# potF (Putative periplasmic spermidine/putrescine-binding protein), Pseudomonas aeruginosa

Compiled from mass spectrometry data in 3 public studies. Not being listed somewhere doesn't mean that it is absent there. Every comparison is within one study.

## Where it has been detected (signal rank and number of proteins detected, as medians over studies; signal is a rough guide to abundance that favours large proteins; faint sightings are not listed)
- pellicle biofilm [no. 680 of 1800 (1 study)]
- cultured cells [no. 1300 of 2700 (3 studies, 440 to 1700)]

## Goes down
- nutrient-replete growth vs 48 h nitrogen starvation, in Pseudomonas aeruginosa UCBPP-PA14 cells in MOPS minimal medium: 3.1× (n=4)